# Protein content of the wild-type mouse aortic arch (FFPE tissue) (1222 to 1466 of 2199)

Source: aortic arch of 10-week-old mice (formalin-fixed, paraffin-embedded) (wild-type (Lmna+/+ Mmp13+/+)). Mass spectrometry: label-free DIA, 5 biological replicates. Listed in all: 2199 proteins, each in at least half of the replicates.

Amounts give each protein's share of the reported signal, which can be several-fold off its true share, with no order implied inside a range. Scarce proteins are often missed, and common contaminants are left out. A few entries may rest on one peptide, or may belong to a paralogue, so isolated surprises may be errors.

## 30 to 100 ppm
gene	accession	protein name
Abat	P61922	4-aminobutyrate aminotransferase, mitochondrial
Abca8b	Q8K440	ABC-type organic anion transporter ABCA8B
Abhd14b	Q8VCR7	Putative protein-lysine deacylase ABHD14B
Acaa1a	Q921H8	3-ketoacyl-CoA thiolase A, peroxisomal
Acad9	Q8JZN5	Complex I assembly factor ACAD9, mitochondrial
Aco1	P28271	Cytoplasmic aconitate hydratase
Acss1	Q99NB1	Acetyl-coenzyme A synthetase 2-like, mitochondrial
Acss2	Q9QXG4	Acetyl-coenzyme A synthetase, cytoplasmic
Adrm1	Q9JKV1	Proteasomal ubiquitin receptor ADRM1
Agpat2	Q8K3K7	1-acyl-sn-glycerol-3-phosphate acyltransferase beta
Agrn	A2ASQ1	Agrin
Aimp1	P31230	Aminoacyl tRNA synthase complex-interacting multifunctional protein 1
Aip	O08915	AH receptor-interacting protein
Aldh3a1	P47739	Aldehyde dehydrogenase, dimeric NADP-preferring
Aldh3a2	P47740	Aldehyde dehydrogenase family 3 member A2
Angptl2	Q9R045	Angiopoietin-related protein 2
Ap2a2	P17427	AP-2 complex subunit alpha-2
Apmap	Q9D7N9	Adipocyte plasma membrane-associated protein
Arf5	P84084	ADP-ribosylation factor 5
Arpc5l	Q9D898	Actin-related protein 2/3 complex subunit 5-like protein
Arpin	Q9D0A3	Arpin
Atp1b1	P14094	Sodium/potassium-transporting ATPase subunit beta-1
Atp1b3	P97370	Sodium/potassium-transporting ATPase subunit beta-3
Atp6v1g1	Q9CR51	V-type proton ATPase subunit G 1
Bcap31	Q61335	B-cell receptor-associated protein 31
Bles03	Q8VD62	UPF0696 protein C11orf68 homolog
Bzw2	Q91VK1	eIF5-mimic protein 1
C1qb	P14106	Complement C1q subcomponent subunit B
C1qbp	O35658	Complement component 1 Q subcomponent-binding protein, mitochondrial
Cbr3	Q8K354	Carbonyl reductase [NADPH] 3
Ccdc60	Q8C4J0	Coiled-coil domain-containing protein 60
Ccn2	P29268	CCN family member 2
Celf2	Q9Z0H4	CUGBP Elav-like family member 2
Cenpv	Q9CXS4	Centromere protein V
Clpp	O88696	ATP-dependent Clp protease proteolytic subunit, mitochondrial
Cmpk1	Q9DBP5	UMP-CMP kinase
Cnn2	Q08093	Calponin-2
Cops5	O35864	COP9 signalosome complex subunit 5
Cops8	Q8VBV7	COP9 signalosome complex subunit 8
Coq8a	Q60936	Atypical kinase COQ8A, mitochondrial
Cp	Q61147	Ceruloplasmin
Ctnna1	P26231	Catenin alpha-1
Ctsd	P18242	Cathepsin D
Cuta	Q9CQ89	Protein CutA
Dad1	P61804	Dolichyl-diphosphooligosaccharide--protein glycosyltransferase subunit DAD1
Dctn3	Q9Z0Y1	Dynactin subunit 3
Dpep1	P31428	Dipeptidase 1
Dpm1	O70152	Dolichol-phosphate mannosyltransferase subunit 1
Dynlrb1	P62627	Dynein light chain roadblock-type 1
Dysf	Q9ESD7	Dysferlin
Echdc3	Q9D7J9	Enoyl-CoA hydratase domain-containing protein 3, mitochondrial
Eif2s3x	Q9Z0N1	Eukaryotic translation initiation factor 2 subunit 3, X-linked
Eif3d	O70194	Eukaryotic translation initiation factor 3 subunit D
Eif3g	Q9Z1D1	Eukaryotic translation initiation factor 3 subunit G
Eif3i	Q9QZD9	Eukaryotic translation initiation factor 3 subunit I
Eif3k	Q9DBZ5	Eukaryotic translation initiation factor 3 subunit K
Eif4g3	Q80XI3	Eukaryotic translation initiation factor 4 gamma 3
Eif5	P59325	Eukaryotic translation initiation factor 5
Emc8	O70378	ER membrane protein complex subunit 8
Ephx2	P34914	Bifunctional epoxide hydrolase 2
Erap1	Q9EQH2	Endoplasmic reticulum aminopeptidase 1
Ergic1	Q9DC16	Endoplasmic reticulum-Golgi intermediate compartment protein 1
Fabp1	P12710	Fatty acid-binding protein, liver
Farsa	Q8C0C7	Phenylalanine--tRNA ligase alpha subunit
Farsb	Q9WUA2	Phenylalanine--tRNA ligase beta subunit
Fbxo30	Q8BJL1	F-box only protein 30
Fdx1	P46656	Adrenodoxin, mitochondrial
Fgf2	P15655	Fibroblast growth factor 2
Fkbp4	P30416	Peptidyl-prolyl cis-trans isomerase FKBP4
Fmo1	P50285	Flavin-containing monooxygenase 1
Fmo3	P97501	Flavin-containing monooxygenase 3
Galk1	Q9R0N0	Galactokinase
Gda	Q9R111	Guanine deaminase
Get3	O54984	ATPase GET3
Glod4	Q9CPV4	Glyoxalase domain-containing protein 4
Glrx5	Q80Y14	Glutaredoxin-related protein 5, mitochondrial
Gmppb	Q8BTZ7	Mannose-1-phosphate guanylyltransferase catalytic subunit beta
Golim4	Q8BXA1	Golgi integral membrane protein 4
Grb2	Q60631	Growth factor receptor-bound protein 2
Gss	P51855	Glutathione synthetase
Gsto1	O09131	Glutathione S-transferase omega-1
Gucy1b1	O54865	Guanylate cyclase soluble subunit beta-1
Hbb-b2	P02089	Hemoglobin subunit beta-2
Hdac1/Hdac2	O09106	Histone deacetylase 1
Hebp1	Q9R257	Heme-binding protein 1
Hsd17b11	Q9EQ06	Estradiol 17-beta-dehydrogenase 11
Hsd17b12	O70503	Very-long-chain 3-oxoacyl-CoA reductase
Hspa12b	Q9CZJ2	Heat shock 70 kDa protein 12B
Ighg1	P01868	Ig gamma-1 chain C region secreted form
Inmt	P40936	Indolethylamine N-methyltransferase
Ipo7	Q9EPL8	Importin-7
Islr	Q6GU68	Immunoglobulin superfamily containing leucine-rich repeat protein
Itga1	Q3V3R4	Integrin alpha-1
Itga7	Q61738	Integrin alpha-7
Itgb5	O70309	Integrin beta-5
Jph2	Q9ET78	Junctophilin-2
Kars1	Q99MN1	Lysine--tRNA ligase
Kdm5a	Q3UXZ9	Lysine-specific demethylase 5A
Kif27	Q7M6Z4	Kinesin-like protein KIF27
Kif5b	Q61768	Kinesin-1 heavy chain
Kpnb1	P70168	Importin subunit beta-1
Kri1	Q8VDQ9	Protein KRI1 homolog
Kyat3	Q71RI9	Kynurenine--oxoglutarate transaminase 3
Lemd2	Q6DVA0	LEM domain-containing protein 2
Limch1	Q3UH68	LIM and calponin homology domains-containing protein 1
Lnpep	Q8C129	Leucyl-cystinyl aminopeptidase
Lrpap1	P55302	Alpha-2-macroglobulin receptor-associated protein
Lrrc59	Q922Q8	Leucine-rich repeat-containing protein 59
Lrrfip1	Q3UZ39	Leucine-rich repeat flightless-interacting protein 1
Lsm3	P62311	U6 snRNA-associated Sm-like protein LSm3
Lsm4	Q9QXA5	U6 snRNA-associated Sm-like protein LSm4
Lta4h	P24527	Leukotriene A-4 hydrolase
Luc7l2	Q7TNC4	Putative RNA-binding protein Luc7-like 2
M6pr	P24668	Cation-dependent mannose-6-phosphate receptor
Manf	Q9CXI5	Mesencephalic astrocyte-derived neurotrophic factor
Mat2a	Q3THS6	S-adenosylmethionine synthase isoform type-2
Matr3	Q8K310	Matrin-3
Med1	Q925J9	Mediator of RNA polymerase II transcription subunit 1
Mical1	Q8VDP3	[F-actin]-monooxygenase MICAL1
Mmut	P16332	Methylmalonyl-CoA mutase, mitochondrial
Mpc1	P63030	Mitochondrial pyruvate carrier 1
Mprip	P97434	Myosin phosphatase Rho-interacting protein
Mrc1	Q61830	Macrophage mannose receptor 1
Myh6	Q02566	Myosin-6
Myl1	P05977	Myosin light chain 1/3, skeletal muscle isoform
Nagk	Q9QZ08	N-acetyl-D-glucosamine kinase
Nap1l1	P28656	Nucleosome assembly protein 1-like 1
Naxe	Q8K4Z3	NAD(P)H-hydrate epimerase
Ndrg1	Q62433	Protein NDRG1
Ndufa12	Q7TMF3	NADH dehydrogenase [ubiquinone] 1 alpha subcomplex subunit 12
Ndufb9	Q9CQJ8	NADH dehydrogenase [ubiquinone] 1 beta subcomplex subunit 9
Nek9	Q8K1R7	Serine/threonine-protein kinase Nek9
Nherf1	P70441	Na(+)/H(+) exchange regulatory cofactor NHE-RF1
Nme1	P15532	Nucleoside diphosphate kinase A
Nqo1	Q64669	NAD(P)H dehydrogenase [quinone] 1
Nt5c	Q9JM14	5'(3')-deoxyribonucleotidase, cytosolic type
Nudt3	Q9JI46	Diphosphoinositol polyphosphate phosphohydrolase 1
Nutf2	P61971	Nuclear transport factor 2
Ostf1	Q62422	Osteoclast-stimulating factor 1
P03987	P03987	Ig gamma-3 chain C region
Pafah1b2	Q61206	Platelet-activating factor acetylhydrolase IB subunit alpha2
Paics	Q9DCL9	Bifunctional phosphoribosylaminoimidazole carboxylase/phosphoribosylaminoimidazole succinocarboxamide synthetase
Pak2	Q8CIN4	Serine/threonine-protein kinase PAK 2
Pakap	O54931	PALM2-AKAP2 fusion protein
Palld	Q9ET54	Palladin
Pdcd10	Q8VE70	Programmed cell death protein 10
Pdcd5	P56812	Programmed cell death protein 5
Pdcd6	P12815	Programmed cell death protein 6
Pdhx	Q8BKZ9	Pyruvate dehydrogenase protein X component, mitochondrial
Pdxk	Q8K183	Pyridoxal kinase
Pea15	Q62048	Astrocytic phosphoprotein PEA-15
Pfdn2	O70591	Prefoldin subunit 2
Pgp	Q8CHP8	Glycerol-3-phosphate phosphatase
Phgdh	Q61753	D-3-phosphoglycerate dehydrogenase
Pitpna	P53810	Phosphatidylinositol transfer protein alpha isoform
Pmm2	Q9Z2M7	Phosphomannomutase 2
Pnp	P23492	Purine nucleoside phosphorylase
Ppid	Q9CR16	Peptidyl-prolyl cis-trans isomerase D
Ppp1ca	P62137	Serine/threonine-protein phosphatase PP1-alpha catalytic subunit
Ppp1r2	Q9DCL8	Protein phosphatase inhibitor 2
Ppp1r7	Q3UM45	Protein phosphatase 1 regulatory subunit 7
Ppp1r9b	Q6R891	Neurabin-2
Prkar2b	P31324	cAMP-dependent protein kinase type II-beta regulatory subunit
Prmt1	Q9JIF0	Protein arginine N-methyltransferase 1
Prpf40a	Q9R1C7	Pre-mRNA-processing factor 40 homolog A
Psma6	Q9QUM9	Proteasome subunit alpha type-6
Psmb2	Q9R1P3	Proteasome subunit beta type-2
Psmc6	P62334	26S proteasome regulatory subunit 10B
Psmd6	Q99JI4	26S proteasome non-ATPase regulatory subunit 6
Psme2	P97372	Proteasome activator complex subunit 2
Ptpn11	P35235	Tyrosine-protein phosphatase non-receptor type 11
Pxdn	Q3UQ28	Peroxidasin homolog
Pygl	Q9ET01	Glycogen phosphorylase, liver form
Rbbp4	Q60972	Histone-binding protein RBBP4
Rbm3	O89086	RNA-binding protein 3
Rcn1	Q05186	Reticulocalbin-1
Rps24	P62849	Small ribosomal subunit protein eS24
Rps27l	Q6ZWY3	Small ribosomal subunit protein eS27-like
Rras2	P62071	Ras-related protein R-Ras2
RTRAF	Q9CQE8	RNA transcription, translation and transport factor protein
Sae1	Q9R1T2	SUMO-activating enzyme subunit 1
Sar1b	Q9CQC9	Small COPII coat GTPase SAR1B
Sars1	P26638	Serine--tRNA ligase, cytoplasmic
Scp2	P32020	Sterol carrier protein 2
Sec13	Q9D1M0	Protein SEC13 homolog
Septin11	Q8C1B7	Septin-11
Serbp1	Q9CY58	SERPINE1 mRNA-binding protein 1
Serpina3k	P07759	Serine protease inhibitor A3K
Serpina3m	Q03734	Serine protease inhibitor A3M
Serpinb5	P70124	Serpin B5
Serpine2	Q07235	Glia-derived nexin
Set	Q9EQU5	Protein SET
Sgca	P82350	Alpha-sarcoglycan
Sgce	O70258	Epsilon-sarcoglycan
Slc25a12	Q8BH59	Electrogenic aspartate/glutamate antiporter SLC25A12, mitochondrial
Snap23	O09044	Synaptosomal-associated protein 23
Snrpg	P62309	Small nuclear ribonucleoprotein G
Snrpn	P63163	Small nuclear ribonucleoprotein-associated protein N
Snx1	Q9WV80	Sorting nexin-1
Sod2	P09671	Superoxide dismutase [Mn], mitochondrial
Spcs2	Q9CYN2	Signal peptidase complex subunit 2
Srrt	Q99MR6	Serrate RNA effector molecule homolog
Ssb	P32067	Lupus La protein homolog
Ssr1	Q9CY50	Translocon-associated protein subunit alpha
Stbd1	Q8C7E7	Starch-binding domain-containing protein 1
Steap3	Q8CI59	Metalloreductase STEAP3
Stk38l	Q7TSE6	Serine/threonine-protein kinase 38-like
Strap	Q9Z1Z2	Serine-threonine kinase receptor-associated protein
Stt3a	P46978	Dolichyl-diphosphooligosaccharide--protein glycosyltransferase subunit STT3A
Surf4	Q64310	Surfeit locus protein 4
Svil	Q8K4L3	Supervillin
Tax1bp3	Q9DBG9	Tax1-binding protein 3
Tbcb	Q9D1E6	Tubulin-folding cofactor B
Tfap2d	Q91ZK0	Transcription factor AP-2-delta
Timm13	P62075	Mitochondrial import inner membrane translocase subunit Tim13
Timm8a2/Timm8a1	Q4FZG7	Putative mitochondrial import inner membrane translocase subunit Tim8 A-B
Tjp1	P39447	Tight junction protein 1
Tlr13	Q6R5N8	Toll-like receptor 13
Tm9sf2	P58021	Transmembrane 9 superfamily member 2
Tmco1	Q921L3	Calcium load-activated calcium channel
Tmod1	P49813	Tropomodulin-1
Tmx4	Q8C0L0	Thioredoxin-related transmembrane protein 4
Tnrc18	Q80WC3	Trinucleotide repeat-containing gene 18 protein
Tom1l2	Q5SRX1	TOM1-like protein 2
Tomm70	Q9CZW5	Mitochondrial import receptor subunit TOM70
Top2b	Q64511	DNA topoisomerase 2-beta
Tor1aip1	Q921T2	Torsin-1A-interacting protein 1
Tpt1	P63028	Translationally-controlled tumor protein
Trip10	Q8CJ53	Cdc42-interacting protein 4
Trip6	Q9Z1Y4	Thyroid receptor-interacting protein 6
Tubb3	Q9ERD7	Tubulin beta-3 chain
Tubb6	Q922F4	Tubulin beta-6 chain
Twf1	Q91YR1	Twinfilin-1
Txnl1	Q8CDN6	Thioredoxin-like protein 1
Uap1l1	Q3TW96	UDP-N-acetylhexosamine pyrophosphorylase-like protein 1
Ube2l3	P68037	Ubiquitin-conjugating enzyme E2 L3
Ube2v2	Q9D2M8	Ubiquitin-conjugating enzyme E2 variant 2
Ufm1	P61961	Ubiquitin-fold modifier 1
Ugdh	O70475	UDP-glucose 6-dehydrogenase
Uqcrh	P99028	Cytochrome b-c1 complex subunit 6, mitochondrial
Uso1	Q9Z1Z0	General vesicular transport factor p115
Usp14	Q9JMA1	Ubiquitin carboxyl-terminal hydrolase 14
Vps29	Q9QZ88	Vacuolar protein sorting-associated protein 29
Vps36	Q91XD6	Vacuolar protein-sorting-associated protein 36
Yars1	Q91WQ3	Tyrosine--tRNA ligase, cytoplasmic